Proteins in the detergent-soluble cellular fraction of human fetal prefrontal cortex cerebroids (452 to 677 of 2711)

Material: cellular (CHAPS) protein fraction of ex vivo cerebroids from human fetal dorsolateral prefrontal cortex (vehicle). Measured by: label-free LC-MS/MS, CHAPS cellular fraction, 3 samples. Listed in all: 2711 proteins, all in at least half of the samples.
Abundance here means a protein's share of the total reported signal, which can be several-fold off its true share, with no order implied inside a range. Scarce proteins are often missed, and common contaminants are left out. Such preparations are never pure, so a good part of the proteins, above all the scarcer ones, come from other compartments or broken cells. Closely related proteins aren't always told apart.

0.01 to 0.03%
ADD1 (Alpha-adducin) [P35611]: annotated in: cytoplasm and cytoskeleton; ADD2 (Beta-adducin) [P35612]: annotated in: cytoplasm and cytoskeleton; AFDN (Afadin) [J3KN01]; AKR1C1 (Aldo-keto reductase family 1 member C1) [Q04828]: annotated in: cytoplasm and cytosol; ALDH9A1 (4-trimethylaminobutyraldehyde dehydrogenase) [P49189]: annotated in: cytoplasm and cytosol; ANK2 (Ankyrin-2) [Q01484]: annotated in: cytoplasm and cytoskeleton; ANXA2 (Annexin A2) [P07355]: annotated in: secreted and extracellular space; APEH (Acylamino-acid-releasing enzyme) [C9JIF9]; API5 (Apoptosis inhibitor 5) [Q9BZZ5]: annotated in: nucleus and cytoplasm; ARPC1A (Actin-related protein 2/3 complex subunit 1A) [Q92747]: annotated in: cytoplasm and cytoskeleton; ARPC2 (Actin-related protein 2/3 complex subunit 2) [O15144]: annotated in: cytoplasm and cytoskeleton; ARPC3 (Actin-related protein 2/3 complex subunit 3) [O15145]: annotated in: cytoplasm and cytoskeleton; ARPC4 (Actin-related protein 2/3 complex subunit 4) [P59998]: annotated in: cytoplasm and cytoskeleton; ARPC5 (Actin-related protein 2/3 complex subunit 5) [O15511]: annotated in: cytoplasm and cytoskeleton; ATAT1 (Alpha-tubulin N-acetyltransferase 1) [Q5SQI0]: annotated in: cytoplasm and membrane; ATP6V1E1 (V-type proton ATPase subunit E 1) [P36543]: annotated in: apical cell membrane and cytoplasmic vesicle; BCLAF1 (Bcl-2-associated transcription factor 1) [Q9NYF8]: annotated in: cytoplasm and nucleus.
BSG (Basigin) [P35613]: annotated in: melanosome and cell membrane; C1QBP (Complement component 1 Q subcomponent-binding protein, mitochondrial) [Q07021]: annotated in: mitochondrion and nucleus; CACYBP (Calcyclin-binding protein) [Q9HB71]: annotated in: nucleus and cytoplasm; CAD (Multifunctional protein CAD) [P27708]: annotated in: cytoplasm and nucleus; CADPS (Calcium-dependent secretion activator 1) [Q9ULU8]: annotated in: synapse and cytoplasmic vesicle; CAPZA2 (F-actin-capping protein subunit alpha-2) [P47755]; CBR1 (Carbonyl reductase [NADPH] 1) [P16152]: annotated in: cytoplasm; CBSL (Cystathionine beta-synthase-like protein) [P0DN79]; CCAR1 (Cell division cycle and apoptosis regulator protein 1) [Q8IX12]: annotated in: cytoplasm and perinuclear region; CDC37 (Hsp90 co-chaperone Cdc37) [Q16543]: annotated in: cytoplasm; CDC42 (Cell division control protein 42 homolog) [P60953]: annotated in: cell membrane and cytoplasm; CDH2 (Cadherin-2) [P19022]: annotated in: cell membrane and sarcolemma; CIRBP (Cold-inducible RNA-binding protein) [Q14011]: annotated in: nucleus and nucleoplasm; CKAP5 (Cytoskeleton-associated protein 5) [Q14008]: annotated in: cytoplasm and cytoskeleton; CLIC4 (Chloride intracellular channel protein 4) [Q9Y696]: annotated in: cytoplasm and cytoskeleton; CLIP2 (CAP-Gly domain-containing linker protein 2) [Q9UDT6]: annotated in: cytoplasm and cytoskeleton; CLTA (Clathrin light chain A) [P09496]: annotated in: cytoplasmic vesicle membrane and membrane.
CMPK1 (UMP-CMP kinase) [P30085]: annotated in: nucleus and cytoplasm; CNTN1 (Contactin-1) [Q12860]: annotated in: cell membrane; COPA (Coatomer subunit alpha) [P53621]: annotated in: cytoplasm and Golgi; CRYM (Ketimine reductase mu-crystallin) [Q14894]: annotated in: cytoplasm; CSE1L (Exportin-2) [P55060]: annotated in: cytoplasm and nucleus; CSNK2A1 (Casein kinase II subunit alpha) [P68400]: annotated in: nucleus; CTBP1 (C-terminal-binding protein 1) [Q13363]: annotated in: cytoplasm and nucleus; CTNNA1 (Catenin alpha-1) [P35221]: annotated in: cytoplasm and cytoskeleton; CTNNA2 (Catenin alpha-2) [P26232]: annotated in: cell membrane and cytoplasm; CTNND1 (Catenin delta-1) [O60716]: annotated in: cell junction and adherens junction; CTSD (Cathepsin D) [P07339]: annotated in: lysosome and melanosome; CYB5R3 (NADH-cytochrome b5 reductase 3) [P00387]: annotated in: endoplasmic reticulum and mitochondrion; CYCS (Cytochrome c) [P99999]: annotated in: mitochondrion; DARS1 (Aspartate--tRNA ligase, cytoplasmic) [P14868]: annotated in: cytoplasm and cytosol; DDX3X (ATP-dependent RNA helicase DDX3X) [A0A0D9SF53]; DEK (Protein DEK) [P35659]: annotated in: nucleus; DLD (Dihydrolipoyl dehydrogenase, mitochondrial) [P09622]: annotated in: mitochondrion and nucleus.
DLST (Dihydrolipoyllysine-residue succinyltransferase component of 2-oxoglutarate dehydrogenase complex, mitochondrial) [P36957]: annotated in: mitochondrion and nucleus; DNAJC8 (DnaJ homolog subfamily C member 8) [O75937]: annotated in: nucleus; DNM1L (Dynamin-1-like protein) [O00429]: annotated in: cytoplasm and cytosol; DYNC1I2 (Cytoplasmic dynein 1 intermediate chain 2) [Q13409]: annotated in: cytoplasm and cytoskeleton; DYNC1LI1 (Cytoplasmic dynein 1 light intermediate chain 1) [Q9Y6G9]: annotated in: cytoplasm and chromosome; EEF1A2 (Elongation factor 1-alpha 2) [Q05639]: annotated in: endoplasmic reticulum; EIF3I (Eukaryotic translation initiation factor 3 subunit I) [Q13347]: annotated in: cytoplasm; EIF4A2 (Eukaryotic initiation factor 4A-II) [Q14240]; EIF4B (Eukaryotic translation initiation factor 4B) [E7EX17]; EIF4G2 (Eukaryotic translation initiation factor 4 gamma 2) [D3DQV9]; EIF5 (Eukaryotic translation initiation factor 5) [P55010]: annotated in: cytoplasm; ELAVL3 (ELAV-like protein 3) [Q14576]; ELOC (Elongin-C) [Q15369]: annotated in: nucleus; EPRS1 (Bifunctional glutamate/proline--tRNA ligase) [P07814]: annotated in: cytoplasm and cytosol; ERP29 (Endoplasmic reticulum resident protein 29) [P30040]: annotated in: endoplasmic reticulum and melanosome; EWSR1 (RNA-binding protein EWS) [Q01844]: annotated in: nucleus and cytoplasm; FARSA (Phenylalanine--tRNA ligase alpha subunit) [K7ER00].
FDFT1 (Squalene synthase) [P37268]: annotated in: endoplasmic reticulum; FH (Fumarate hydratase, mitochondrial) [P07954]: annotated in: mitochondrion and cytoplasm; FUS (RNA-binding protein FUS) [P35637]: annotated in: nucleus; G3BP1 (Ras GTPase-activating protein-binding protein 1) [Q13283]: annotated in: cytoplasm and cytosol; GART (Trifunctional purine biosynthetic protein adenosine-3) [P22102]; GET3 (ATPase GET3) [O43681]: annotated in: cytoplasm and endoplasmic reticulum; GGH (Gamma-glutamyl hydrolase) [Q92820]: annotated in: secreted and extracellular space; GNAQ (Guanine nucleotide-binding protein G(q) subunit alpha) [P50148]: annotated in: cell membrane and Golgi; GNPDA1 (Glucosamine-6-phosphate deaminase 1) [P46926]: annotated in: cytoplasm; GOT1 (Aspartate aminotransferase, cytoplasmic) [P17174]: annotated in: cytoplasm; GOT2 (Aspartate aminotransferase, mitochondrial) [P00505]: annotated in: mitochondrion and cell membrane; GPD2 (Glycerol-3-phosphate dehydrogenase, mitochondrial) [P43304]: annotated in: mitochondrion; GSTM2 (Glutathione S-transferase Mu 2) [P28161]: annotated in: cytoplasm; GTF2I (General transcription factor II-I) [P78347]: annotated in: cytoplasm and nucleus; H1-1 (Histone H1.1) [Q02539]: annotated in: nucleus and chromosome; H2BC12 (Histone H2B type 1-K) [O60814]: annotated in: nucleus and chromosome; HADHA (Trifunctional enzyme subunit alpha, mitochondrial) [P40939]: annotated in: mitochondrion.
HDAC2 (Histone deacetylase 2) [Q92769]: annotated in: nucleus and cytoplasm; HECW1 (E3 ubiquitin-protein ligase HECW1) [Q76N89]: annotated in: cytoplasm; HNRNPH3 (Heterogeneous nuclear ribonucleoprotein H3) [P31942]: annotated in: nucleus; HNRNPUL1 (Heterogeneous nuclear ribonucleoprotein U-like protein 1) [Q9BUJ2]: annotated in: nucleus; HSD17B10 (3-hydroxyacyl-CoA dehydrogenase type-2) [Q99714]: annotated in: mitochondrion; HSPE1 (10 kDa heat shock protein, mitochondrial) [P61604]: annotated in: mitochondrion; HUWE1 (E3 ubiquitin-protein ligase HUWE1) [Q7Z6Z7]: annotated in: cytoplasm and nucleus; IARS1 (Isoleucine--tRNA ligase, cytoplasmic) [P41252]: annotated in: cytoplasm and cytosol; IGF2BP2 (Insulin-like growth factor 2 mRNA-binding protein 2) [F8W930]; IGSF3 (Immunoglobulin superfamily member 3) [O75054]: annotated in: membrane; IPO7 (Importin-7) [O95373]: annotated in: cytoplasm and nucleus; IPO9 (Importin-9) [Q96P70]: annotated in: cytoplasm and nucleus; KCTD12 (BTB/POZ domain-containing protein KCTD12) [Q96CX2]: annotated in: presynaptic cell membrane and postsynaptic cell membrane; KIF5B (Kinesin-1 heavy chain) [P33176]: annotated in: cytoplasm and cytoskeleton; LANCL1 (Glutathione S-transferase LANCL1) [O43813]: annotated in: cytoplasm and cell membrane; LASP1 (LIM and SH3 domain protein 1) [Q14847]: annotated in: cytoplasm and cell cortex; MAGOHB (Protein mago nashi homolog 2) [Q96A72]: annotated in: nucleus.
MAP4 (Microtubule-associated protein) [E7EVA0]; MARS1 (Methionine--tRNA ligase, cytoplasmic) [P56192]: annotated in: cytoplasm and cytosol; MAT2A (S-adenosylmethionine synthase isoform type-2) [P31153]; MCM2 (DNA replication licensing factor MCM2) [P49736]: annotated in: nucleus and chromosome; MTCL3 (Microtubule cross-linking factor 3) [Q5TF21]: annotated in: membrane; MYEF2 (Myelin expression factor 2) [A0A0A0MQW0]; MYO5A (Unconventional myosin-Va) [Q9Y4I1]; NAPA (Alpha-soluble NSF attachment protein) [P54920]: annotated in: cell membrane; NDRG1 (Protein NDRG1) [Q92597]: annotated in: cytoplasm and cytosol; NFIB (Nuclear factor 1) [Q5VW26]; NNT (NAD(P) transhydrogenase, mitochondrial) [Q13423]: annotated in: mitochondrion; NSF (Vesicle-fusing ATPase) [P46459]: annotated in: cytoplasm; NSFL1C (NSFL1 cofactor p47) [Q9UNZ2]: annotated in: nucleus and Golgi; NUCKS1 (Nuclear ubiquitous casein and cyclin-dependent kinase substrate 1) [Q9H1E3]: annotated in: nucleus and chromosome; NUDC (Nuclear migration protein nudC) [Q9Y266]: annotated in: cytoplasm and cytoskeleton; NUDT21 (Cleavage and polyadenylation specificity factor subunit 5) [O43809]: annotated in: nucleus and cytoplasm; NUDT3 (Diphosphoinositol polyphosphate phosphohydrolase 1) [O95989]: annotated in: cytoplasm and nucleus.
NUMA1 (Nuclear mitotic apparatus protein 1) [A0A087WY61]; OPA1 (Dynamin-like 120 kDa protein, mitochondrial) [E5KLJ9]; OPCML (Opioid-binding protein/cell adhesion molecule) [Q14982]: annotated in: cell membrane; PDAP1 (28 kDa heat- and acid-stable phosphoprotein) [Q13442]; PDHB (Pyruvate dehydrogenase E1 component subunit beta, mitochondrial) [P11177]: annotated in: mitochondrion; PGRMC1 (Membrane-associated progesterone receptor component 1) [O00264]: annotated in: microsome membrane and smooth endoplasmic reticulum membrane; PIN1 (Peptidyl-prolyl cis-trans isomerase NIMA-interacting 1) [Q13526]: annotated in: nucleus and cytoplasm; PPP1R14B (Protein phosphatase 1 regulatory subunit 14B) [Q96C90]: annotated in: cytoplasm; PPP3CA (Protein phosphatase 3 catalytic subunit alpha) [Q08209]: annotated in: cytoplasm and cell membrane; PRKACB (cAMP-dependent protein kinase catalytic subunit beta) [A0A0A0MS54]; PRPS1 (Ribose-phosphate pyrophosphokinase 1) [P60891]; PSMA2 (Proteasome subunit alpha type-2) [P25787]: annotated in: cytoplasm and nucleus; PSMB3 (Proteasome subunit beta type-3) [P49720]: annotated in: cytoplasm and nucleus; PSMB4 (Proteasome subunit beta type-4) [P28070]: annotated in: cytoplasm and nucleus; PSMB6 (Proteasome subunit beta type-6) [P28072]: annotated in: cytoplasm and nucleus; PSMC3 (26S proteasome regulatory subunit 6A) [P17980]: annotated in: cytoplasm and nucleus; PSMC6 (26S proteasome regulatory subunit 10B) [A0A087X2I1].
PSMD13 (26S proteasome non-ATPase regulatory subunit 13) [Q9UNM6]; PSMD6 (26S proteasome non-ATPase regulatory subunit 6) [Q15008]; PSMD7 (26S proteasome non-ATPase regulatory subunit 7) [P51665]; PSPC1 (Paraspeckle component 1) [Q8WXF1]: annotated in: nucleus and nucleolus; PTBP2 (Polypyrimidine tract-binding protein 2) [Q9UKA9]: annotated in: nucleus; PTGES3 (Prostaglandin E synthase 3) [A0A087WYT3]; PTPN11 (Tyrosine-protein phosphatase non-receptor type 11) [Q06124]: annotated in: cytoplasm and nucleus; PUF60 (Poly(U)-binding-splicing factor PUF60) [A0A0J9YVP6]; RAB1A (Ras-related protein Rab-1A) [P62820]: annotated in: Golgi and endoplasmic reticulum; RAD23B (UV excision repair protein RAD23 homolog B) [P54727]: annotated in: nucleus and cytoplasm; RALA (Ras-related protein Ral-A) [P11233]: annotated in: cell membrane and cleavage furrow; RBP1 (Retinol-binding protein 1) [P09455]: annotated in: cytoplasm and lipid droplet; RCN2 (Reticulocalbin-2) [Q14257]: annotated in: endoplasmic reticulum; RDX (Radixin) [P35241]: annotated in: cell membrane and cytoplasm; RNPS1 (RNA-binding protein with serine-rich domain 1) [Q15287]: annotated in: nucleus and cytoplasm; RO60 (RNA-binding protein RO60) [P10155]: annotated in: cytoplasm; RPL11 (Large ribosomal subunit protein uL5) [P62913]: annotated in: nucleus and nucleolus.
RPL14 (Large ribosomal subunit protein eL14) [P50914]: annotated in: cytoplasm; RPL15 (Large ribosomal subunit protein eL15) [P61313]: annotated in: cytoplasm; RPL17-C18orf32 (Protein RPL17-C18orf32) [A0A0A6YYL6]; RPL18 (60S ribosomal protein L18) [J3QQ67]; RPL22 (Large ribosomal subunit protein eL22) [P35268]: annotated in: cytoplasm; RPL23A (Large ribosomal subunit protein uL23) [P62750]: annotated in: cytoplasm and nucleus; RPL24 (Large ribosomal subunit protein eL24) [P83731]: annotated in: cytoplasm; RPL27 (Large ribosomal subunit protein eL27) [P61353]: annotated in: cytoplasm and cytosol; RPL35 (Large ribosomal subunit protein uL29) [P42766]: annotated in: cytoplasm; RPL6 (Large ribosomal subunit protein eL6) [Q02878]: annotated in: cytoplasm and cytosol; RPL9 (Large ribosomal subunit protein uL6) [P32969]: annotated in: cytoplasm; RPLP0 (Large ribosomal subunit protein uL10) [P05388]: annotated in: nucleus and cytoplasm; RPN1 (Dolichyl-diphosphooligosaccharide--protein glycosyltransferase subunit 1) [P04843]: annotated in: endoplasmic reticulum and melanosome; RPN2 (Dolichyl-diphosphooligosaccharide--protein glycosyltransferase subunit 2) [P04844]: annotated in: endoplasmic reticulum; RPS10 (Small ribosomal subunit protein eS10) [P46783]: annotated in: cytoplasm and nucleus; RPS14 (Small ribosomal subunit protein uS11) [P62263]: annotated in: cytoplasm and nucleus; RPS18 (Small ribosomal subunit protein uS13) [P62269]: annotated in: cytoplasm.
RPS2 (Small ribosomal subunit protein uS5) [P15880]: annotated in: cytoplasm and nucleus; RPS23 (Small ribosomal subunit protein uS12) [P62266]: annotated in: cytoplasm and cytosol; RPS25 (Small ribosomal subunit protein eS25) [P62851]: annotated in: cytoplasm; RPS27A (Ubiquitin-ribosomal protein eS31 fusion protein) [P62979]: annotated in: cytoplasm and nucleus; RPS4X (Small ribosomal subunit protein eS4, X isoform) [P62701]: annotated in: cytoplasm and nucleus; RPS6 (Small ribosomal subunit protein eS6) [P62753]: annotated in: cytoplasm and nucleus; RPS7 (Small ribosomal subunit protein eS7) [P62081]: annotated in: cytoplasm and cytoskeleton; RTN1 (Reticulon-1) [Q16799]: annotated in: endoplasmic reticulum and Golgi; RTRAF (RNA transcription, translation and transport factor protein) [Q9Y224]: annotated in: nucleus and cytoplasm; SEPTIN5 (Septin-5) [Q99719]: annotated in: cytoplasm and cytoskeleton; SERBP1 (SERPINE1 mRNA-binding protein 1) [Q8NC51]: annotated in: cytoplasm and nucleus; SERPINH1 (Serpin H1) [P50454]: annotated in: endoplasmic reticulum; SF3A1 (Splicing factor 3A subunit 1) [Q15459]: annotated in: nucleus; SF3B1 (Splicing factor 3B subunit 1) [O75533]: annotated in: nucleus; SF3B2 (Splicing factor 3B subunit 2) [Q13435]: annotated in: nucleus; SGTA (Small glutamine-rich tetratricopeptide repeat-containing protein alpha) [O43765]: annotated in: cytoplasm and nucleus; SLC25A4 (ADP/ATP translocase 1) [P12235]: annotated in: mitochondrion and membrane.
SMARCA5 (SWI/SNF-related matrix-associated actin-dependent regulator of chromatin subfamily A member 5) [O60264]: annotated in: nucleus and chromosome; SMARCC2 (SWI/SNF complex subunit SMARCC2) [F8VXC8]; SMC1A (Structural maintenance of chromosomes protein 1A) [Q14683]: annotated in: nucleus and chromosome; SMS (Spermine synthase) [P52788]; SNRPD1 (Small nuclear ribonucleoprotein Sm D1) [P62314]: annotated in: cytoplasm and cytosol; SNRPD2 (Small nuclear ribonucleoprotein Sm D2) [P62316]: annotated in: cytoplasm and cytosol; SNRPE (Small nuclear ribonucleoprotein E) [P62304]: annotated in: cytoplasm and cytosol; SRC (Proto-oncogene tyrosine-protein kinase Src) [P12931]: annotated in: cell membrane and mitochondrion; SRP9 (Signal recognition particle 9 kDa protein) [P49458]: annotated in: cytoplasm; SRSF2 (Serine/arginine-rich splicing factor 2) [Q01130]: annotated in: nucleus and nucleoplasm; SSRP1 (FACT complex subunit SSRP1) [Q08945]: annotated in: nucleus and nucleolus; STRAP (Serine-threonine kinase receptor-associated protein) [Q9Y3F4]: annotated in: cytoplasm and nucleus; STX1B (Syntaxin-1B) [P61266]: annotated in: membrane and nucleus; SUCLA2 (Succinate--CoA ligase [ADP-forming] subunit beta, mitochondrial) [Q9P2R7]: annotated in: mitochondrion; SUPT16H (FACT complex subunit SPT16) [Q9Y5B9]: annotated in: nucleus and chromosome; SYT1 (Synaptotagmin-1) [P21579]: annotated in: cytoplasmic vesicle and secretory vesicle membrane; TBCB (Tubulin-folding cofactor B) [Q99426]: annotated in: cytoplasm and cytoskeleton.
TBCD (Tubulin-specific chaperone D) [J3KR97]; THRAP3 (Thyroid hormone receptor-associated protein 3) [Q9Y2W1]: annotated in: nucleus and nucleoplasm; TOP1 (DNA topoisomerase 1) [P11387]: annotated in: nucleus and nucleolus; TRIM2 (Tripartite motif-containing protein 2) [Q9C040]: annotated in: cytoplasm; TSN (Translin) [Q15631]: annotated in: cytoplasm and nucleus; TUBB6 (Tubulin beta-6 chain) [Q9BUF5]: annotated in: cytoplasm and cytoskeleton; TXN (Thioredoxin) [P10599]: annotated in: nucleus and cytoplasm; TXNL1 (Thioredoxin-like protein 1) [O43396]: annotated in: cytoplasm and nucleus; U2AF2 (Splicing factor U2AF 65 kDa subunit) [P26368]: annotated in: nucleus; UBA2 (SUMO-activating enzyme subunit 2) [Q9UBT2]: annotated in: cytoplasm and nucleus; UBA6 (Ubiquitin-like modifier-activating enzyme 6) [A0AVT1]; UBE2I (SUMO-conjugating enzyme UBC9) [P63279]: annotated in: nucleus and cytoplasm; UGGT1 (UDP-glucose:glycoprotein glucosyltransferase 1) [Q9NYU2]: annotated in: endoplasmic reticulum; UGP2 (UTP--glucose-1-phosphate uridylyltransferase) [E7EUC7]; UQCRC1 (Cytochrome b-c1 complex subunit 1, mitochondrial) [P31930]: annotated in: mitochondrion; VARS1 (Valine--tRNA ligase) [P26640]; VCAN (Versican core protein) [P13611]: annotated in: secreted and extracellular space.
VDAC1 (Non-selective voltage-gated ion channel VDAC1) [P21796]: annotated in: mitochondrion and cell membrane; VPS35 (Vacuolar protein sorting-associated protein 35) [Q96QK1]: annotated in: cytoplasm and membrane; VTA1 (Vacuolar protein sorting-associated protein VTA1 homolog) [Q9NP79]: annotated in: cytoplasm and endosome membrane; WARS1 (Tryptophan--tRNA ligase, cytoplasmic) [P23381]: annotated in: cytoplasm; XPO1 (Exportin-1) [O14980]: annotated in: cytoplasm and nucleus.